## ATO3 (Ammonia transport outward protein 3) in Saccharomyces cerevisiae [Q12359]

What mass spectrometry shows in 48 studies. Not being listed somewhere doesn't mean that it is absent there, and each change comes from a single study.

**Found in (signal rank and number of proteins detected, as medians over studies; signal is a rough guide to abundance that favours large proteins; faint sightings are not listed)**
  meiotic cells; #1100 of 2600 (1 study)
  cultured cells; #1900 of 3700 (34 studies, middle half 1100 to 2300)

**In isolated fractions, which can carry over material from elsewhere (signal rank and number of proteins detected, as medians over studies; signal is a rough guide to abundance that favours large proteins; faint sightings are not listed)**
  cultured cells, ER membranes, Rtn1 immunoisolation; #280 of 2300 (1 study)
  cultured cells, ER membranes, Elo3 immunoisolation; #310 of 2100 (1 study)
  cultured cells, carbonate-washed membranes; #430 of 2900 (1 study)
  cultured cells, 12,000 g pellet; #560 of 3600 (1 study)
  cultured cells, vacuolar membrane; #480 of 2600 (1 study)
  cultured cells, 6,000 g pellet; #620 of 4000 (1 study)
  cultured cells, 3,000 g pellet; #650 of 3900 (1 study)
  cultured cells, 1,000 g pellet; #680 of 3900 (1 study)
  cultured cells, insoluble fraction; #800 of 3300 (1 study)

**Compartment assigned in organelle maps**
  plasma membrane; yeast cells

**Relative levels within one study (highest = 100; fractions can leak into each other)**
  fractions of cultured cells: carbonate-washed membranes 100, ER membranes, Rtn1 immunoisolation 79, crude membranes 39, whole 17
  fractions of cultured cells: 3,000 g pellet 100, 6,000 g pellet 97, 1,000 g pellet 80, 12,000 g pellet 80, down to 78,000 g pellet 5

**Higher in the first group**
  5 h vs 0 h in sporulation medium — diploid SK1 budding yeast cells — 1.5-fold (n=3)
  2 h glycerol at 37°C vs glucose, wild type — Saccharomyces cerevisiae BY4741 cells — 1.6-fold (n=4)
  oleate vs glucose as carbon source — whole cells of Saccharomyces cerevisiae strain BY4741 — quantified only in oleate (n=4)
  glucose starvation in SC medium for 20 h vs exponential growth in glucose medium — haploid Saccharomyces cerevisiae cells grown in SCD medium — 1.9-fold (n=4)

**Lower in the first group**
  tunicamycin (4 h) vs untreated — wild-type Saccharomyces cerevisiae cells grown in SCD medium — 6.2-fold (n=4)
  tunicamycin (2 h) vs untreated — wild-type Saccharomyces cerevisiae cells grown in SCD medium — 1.6-fold (n=4)
  rpn4 deletion vs wild type, both untreated — wild-type Saccharomyces cerevisiae cells grown in SCD medium — 1.8-fold (n=4)
  tunicamycin (4 h) vs untreated, in rpn4 deletion cells — wild-type Saccharomyces cerevisiae cells grown in SCD medium — quantified only in rpn4 untreated (n=4)
  ups1Δ vs wild type — Saccharomyces cerevisiae cells grown in synthetic complete glucose medium — 1.6-fold (n=4)
  ubc4 deletion vs wild type — exponentially growing Saccharomyces cerevisiae W303 cells in YEPD medium at 25 °C — 1.5-fold (n=3)
  41°C for 4 h vs 25°C, in wild-type — Saccharomyces cerevisiae BY4741 cells grown in YPD — 2-fold (n=3)
  desiccated and rehydrated soluble fraction vs total lysate — clarified lysate of Saccharomyces cerevisiae BY4742 cells from log-phase culture — 2.1-fold (n=3)
  2 ug/ml tunicamycin (3 h) vs untreated — whole-cell homogenate of Saccharomyces cerevisiae (strain SSY122) cells grown in SCD medium — 2.6-fold (n=3)
  antimycin A vs no antimycin A, 20 h glucose starvation — haploid Saccharomyces cerevisiae cells grown in SCD medium — 2.7-fold (n=4)
  prior heat shock vs no heat shock, 1 h glucose starvation — haploid Saccharomyces cerevisiae cells grown in SCD medium — 1.5-fold (n=4)
  prior heat shock vs no heat shock, 1 h glucose starvation with antimycin A — haploid Saccharomyces cerevisiae cells grown in SCD medium — 2.3-fold (n=4)
  37 °C vs 23 °C in wild type — mitochondria isolated from Saccharomyces cerevisiae YPH499 cells — 3-fold (n=4)

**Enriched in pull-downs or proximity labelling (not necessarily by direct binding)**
  Xrn1-TAP eluate vs total cell extract, post-diauxic shift — Xrn1-TAP affinity purifications from Saccharomyces cerevisiae (BY4741 background) vs total cell extracts of Saccharomyces cerevisiae Xrn1-TAP strain (BY4741 background) — quantified only in Xrn1-TAP eluate (n=3)
  Phb2-FLAG pull-down vs untagged wild-type control, LDS elution — anti-FLAG pull-downs from lysed mitochondria of Saccharomyces cerevisiae — quantified only in Phb2-FLAG (n=3)

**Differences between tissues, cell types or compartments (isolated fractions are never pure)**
  Elo3-isolated ER membranes vs whole cell lysate — Saccharomyces cerevisiae cells expressing Elo3 bait grown in SCD complete medium — 12-fold higher (n=3)
  Rtn1-isolated ER membranes vs whole cell lysate — Saccharomyces cerevisiae cells expressing Rtn1 bait grown in SCD complete medium — 14-fold higher (n=3)

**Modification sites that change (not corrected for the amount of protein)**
  S29 phosphorylation (Q12359): starvation vs exponential growth — Saccharomyces cerevisiae BY4741 cells — quantified only in Exponential (n=2)
  S3 phosphorylation (Q12359): starvation vs exponential growth — Saccharomyces cerevisiae BY4741 cells — quantified only in Exponential (n=2)
  S4 phosphorylation (Q12359): nitrogen starvation vs exponential growth, wild type — Saccharomyces cerevisiae wild-type cells grown in synthetic dextrose complete medium — 2.1-fold lower (n=6)
  S4 phosphorylation (Q12359): starvation vs exponential growth — Saccharomyces cerevisiae BY4741 cells — quantified only in Exponential (n=2)
  S6 phosphorylation (Q12359): starvation vs exponential growth — Saccharomyces cerevisiae BY4741 cells — quantified only in Exponential (n=2)
  S7 phosphorylation (Q12359): starvation vs exponential growth — Saccharomyces cerevisiae BY4741 cells — quantified only in Exponential (n=2)